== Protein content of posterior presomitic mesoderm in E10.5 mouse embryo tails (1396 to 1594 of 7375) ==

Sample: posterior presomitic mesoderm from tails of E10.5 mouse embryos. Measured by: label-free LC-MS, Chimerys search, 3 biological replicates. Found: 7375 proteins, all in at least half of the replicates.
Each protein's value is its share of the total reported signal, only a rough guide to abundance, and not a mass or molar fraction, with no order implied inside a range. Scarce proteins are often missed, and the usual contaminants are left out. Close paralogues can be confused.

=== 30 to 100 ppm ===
Acetoacetyl-CoA synthetase (Aacs); Angio-associated migratory protein (Aamp); 3-ketoacyl-CoA thiolase A, peroxisomal (Acaa1a); Complex I assembly factor ACAD9, mitochondrial (Acad9); Uncharacterized protein (Adrm1); Protein argonaute-2 (Ago2); Putative uncharacterized protein (Akr1a1); Gamma-aminobutyraldehyde dehydrogenase (Aldh9a1); Annexin A3 (Anxa3); ADP-ribosylation factor GTPase-activating protein 2 (Arfgap2); Rho GTPase-activating protein 1 (Arhgap1); Glucocorticoid receptor DNA binding factor 1 (Arhgap35); E3 ubiquitin-protein ligase ARIH1 (Arih1); Putative uncharacterized protein (Ash2l); Tether containing UBX domain for GLUT4 (Aspscr1); Plasma membrane calcium-transporting ATPase 1 (Atp2b1); ATPase inhibitor, mitochondrial (Atp5if1); Bcl2-associated X protein, isoform CRA_b (Bax); Pre-mRNA-splicing factor SPF27 (Bcas2); Ribosome biogenesis protein BOP1 (Bop1); Bystin (Bysl).
Calcium-binding protein 39 (Cab39); VWFA and cache domain-containing protein 1 (Cachd1); Coiled-coil domain-containing protein 124 (Ccdc124); Girdin (Ccdc88a); CDC16 cell division cycle 16 homolog (S. cerevisiae), isoform CRA_e (Cdc16); Parafibromin (Cdc73); Cyclin-dependent kinase 6 (Cdk6); Cofilin-2 (Cfl2); MICOS complex subunit Mic19 (Chchd3); Anamorsin (Ciapin1); CCR4-NOT transcription complex subunit 11 (Cnot11); Coatomer subunit epsilon (Cope); Copine-1 (Cpne1); Copine-3 (Cpne3); Cleavage and polyadenylation specificity factor subunit 2 (Cpsf2); Adapter molecule crk (Crk); Crk-like protein (Crkl); Dihydropyrimidinase-related protein 1 (Crmp1); Crooked neck-like protein 1 (Crnkl1); RNA polymerase-associated protein CTR9 homolog (Ctr9); ATP-dependent RNA helicase DHX29 (Dhx29).
ATP-dependent RNA helicase DHX30 (Dhx30); MKIAA4062 protein (Diaph1); Disks large homolog 1 (Dlg1); Dedicator of cytokinesis protein 6 (Dock6); Dedicator of cytokinesis protein 9 (Dock9); Thymidylate kinase (Dtymk); Enoyl-CoA delta isomerase 1, mitochondrial (Eci1); Histone-lysine N-methyltransferase EHMT2 (Ehmt2); Eukaryotic translation initiation factor 2B, subunit 3 (Eif2b3); Putative uncharacterized protein (Elac2); Elongin-A (Eloa); Emerin (Emd); ELKS/Rab6-interacting/CAST family member 1 (Erc1); Peptidyl-prolyl cis-trans isomerase FKBP9 (Fkbp9); Alpha-ketoglutarate-dependent dioxygenase FTO (Fto); H/ACA ribonucleoprotein complex subunit (Gar1); Rab GDP dissociation inhibitor alpha (Gdi1); ATPase GET3 (Get3); Elongation factor G, mitochondrial (Gfm1); Gap junction alpha-1 protein (Gja1); RNA-binding protein 14 (Gm21992).
GMP reductase 1 (Gmpr); Guanine nucleotide-binding protein G(i) subunit alpha-3 (Gnai3); Nucleolar GTP-binding protein 2 (Gnl2); Golgi reassembly-stacking protein 2 (Gorasp2); Glypican-1 (Gpc1); Putative uncharacterized protein (Gstm6); GTP-binding protein 1 (Gtpbp1); Alpha-globin (Hbat1); Histone deacetylase (Hdac2); Hepatoma-derived growth factor-related protein 2 (Hdgfl2); Hepatocyte growth factor-regulated tyrosine kinase substrate (Hgs); Porphobilinogen deaminase (Hmbs); Heterogeneous nuclear ribonucleoprotein H2 (Hnrnph2); Isocitrate dehydrogenase [NAD] subunit gamma 1, mitochondrial (Idh3g); Phosphatidylinositol 3,4,5-trisphosphate 5-phosphatase 2 (Inppl1); Integrator complex subunit 1 (Ints1); Integrator complex subunit 3 (Ints3); Integrin alpha-5 (Itga5); Influenza virus NS1A-binding protein homolog (Ivns1abp); Kinesin-like protein (Kif2a); La-related protein 4 (Larp4).
LIM and senescent cell antigen-like-containing domain protein (Lims1); Putative uncharacterized protein (Lman1); Vesicular integral-membrane protein VIP36 (Lman2); Lipoma-preferred partner homolog (Lpp); Leucine zipper protein 1 (Luzp1); Mitotic spindle assembly checkpoint protein MAD1 (Mad1l1); Microtubule-associated protein 1S (Map1s); Dual specificity mitogen-activated protein kinase kinase 1 (Map2k1); Mitogen-activated protein kinase 14 (Mapk14); Methylcrotonoyl-CoA carboxylase subunit alpha, mitochondrial (Mccc1); NAD-dependent malic enzyme, mitochondrial (Me2); Protein MEMO1 (Memo1); Transport and Golgi organization protein 1 homolog (Mia3); Putative helicase MOV-10 (Mov10); Myosin phosphatase Rho-interacting protein (Mprip); RNA-binding protein Musashi homolog 2 (Msi2); Protein LYRIC (Mtdh); Myotrophin (Mtpn); N-alpha-acetyltransferase 25, NatB auxiliary subunit (Naa25); N-acetylneuraminate-9-phosphate synthase (Nans); Nuclear cap-binding protein subunit 2 (Ncbp2).
Nuclear receptor co-repressor 1, isoform CRA_a (Ncor1); Nuclear receptor corepressor 2 (Ncor2); NADH dehydrogenase [ubiquinone] iron-sulfur protein 3, mitochondrial (Ndufs3); NIN1/RPN12 binding protein 1 homolog (S. cerevisiae) (Nob1); Nucleolar complex protein 2 homolog (Noc2l); BOS complex subunit NOMO1 (Nomo1); Nucleolar protein 14 (Nop14); Histone-lysine N-methyltransferase NSD2 (Nsd2); NAD(P) dependent steroid dehydrogenase-like (Nsdhl); Nuclear ubiquitous casein and cyclin-dependent kinase substrate 1 (Nucks1); NudC domain-containing protein 2 (Nudcd2); Diphosphoinositol polyphosphate phosphohydrolase 3-alpha (Nudt10); Nucleoporin NUP35 (Nup35); Nucleoporin Nup37 (Nup37); Nuclear pore complex protein Nup54 (Nup54); p21-activated protein kinase-interacting protein 1 (Pak1ip1); Bifunctional 3'-phosphoadenosine 5'-phosphosulfate synthase 1 (Papss1); Lymphokine-activated killer T-cell-originated protein kinase (Pbk); Astrocytic phosphoprotein PEA-15 (Pea15); Peroxisome biogenesis factor 19, isoform CRA_e (Pex19); Putative uncharacterized protein (Pfdn5).
Phosphoacetylglucosamine mutase (Pgm3); Membrane-associated progesterone receptor component 1 (Pgrmc1); Serine/threonine-protein kinase N2 (Pkn2); Serine/threonine-protein kinase PLK (Plk1); Plexin-B2 (Plxnb2); NADPH--cytochrome P450 reductase (Por); Peptidyl-prolyl cis-trans isomerase (Ppih); Peptidyl-prolyl cis-trans isomerase (Ppil1); Protein phosphatase methylesterase 1 (Ppme1); Serine/threonine-protein phosphatase (Ppp1cc); Serine/threonine-protein phosphatase (Ppp4c); Serine/threonine-protein phosphatase 4 regulatory subunit 1 (Ppp4r1); Serine/threonine-protein phosphatase 6 catalytic subunit (Ppp6c); cAMP-dependent protein kinase catalytic subunit alpha (Prkaca); U4/U6 small nuclear ribonucleoprotein Prp3 (Prpf3); U4/U6 small nuclear ribonucleoprotein Prp31 (Prpf31); Protein PRRC2B (Prrc2b); Pumilio homolog 3 (Pum3); Periodic tryptophan protein 1 homolog (Pwp1); Pyrroline-5-carboxylate reductase 3 (Pycr3); Ankycorbin (Rai14).
Putative uncharacterized protein (Rap1b); Splicing factor 45 (Rbm17); RNA-binding protein 26 (Rbm26); RNA-binding motif protein 6 (Rbm6); Putative uncharacterized protein (Rfc5); E3 ubiquitin-protein ligase RING2 (Rnf2); mRNA cap guanine-N(7) methyltransferase (Rnmt); Reticulon-3 (Rtn3); Protein S100-A11 (S100a11); Vesicle-trafficking protein SEC22b (Sec22b); Sec24 related gene family, member B (S. cerevisiae) (Sec24b); Nucleoporin SEH1 (Seh1l); Serine (or cysteine) peptidase inhibitor, clade B, member 6a (Serpinb6a); Putative uncharacterized protein (Sgpl1); Endophilin-B1 (Sh3glb1); Putative uncharacterized protein (Slc25a11); STE20-like serine/threonine-protein kinase (Slk); SWI/SNF-related matrix-associated actin-dependent regulator of chromatin subfamily A containing DEAD/H box 1 (Smarcad1); Putative uncharacterized protein (Smarcb1); Protein-lysine N-trimethyltransferase SMYD5 (Smyd5); U2 small nuclear ribonucleoprotein B'' (Snrpb2).
Small nuclear ribonucleoprotein G (Snrpg); Signal peptidase complex subunit 2 (Spcs2); Serine/arginine-rich-splicing factor 11 (Srsf11); Cohesin subunit SA-2 (Stag2); Putative uncharacterized protein (Stau1); Uncharacterized protein (Stt3a); Succinate--CoA ligase [GDP-forming] subunit beta, mitochondrial (Suclg2); Small ubiquitin-related modifier 1 (Sumo1); Tubulin-specific chaperone D (Tbcd); Nucleolysin TIAR (Tial1); Protein timeless homolog (Timeless); Mitochondrial import inner membrane translocase subunit TIM44 (Timm44); Tumor protein D54 (Tpd52l2); Uncharacterized protein (Trmt112); Translin-associated protein X (Tsnax); Tubulin beta-6 chain (Tubb6); NEDD8-activating enzyme E1 catalytic subunit (Uba3); Ubiquitin-associated protein 2 (Ubap2); Ubiquitin-protein ligase E3A (Ube3a); Regulator of nonsense transcripts 2 (Upf2); Cytochrome b-c1 complex subunit 6, mitochondrial (Uqcrh).
Uroporphyrinogen decarboxylase (Urod); Ubiquitin carboxyl-terminal hydrolase 15 (Usp15); Ubiquitin carboxyl-terminal hydrolase 4 (Usp4); Prefoldin subunit 3 (Vbp1); Ribosome biogenesis protein WDR12 (Wdr12); WD repeat-containing protein 3 (Wdr3); Putative uncharacterized protein (Xab2); X-ray repair cross-complementing protein 5 (Xrcc5); BUB3-interacting and GLEBS motif-containing protein ZNF207 (Znf207); Zinc finger Ran-binding domain-containing protein 2 (Zranb2).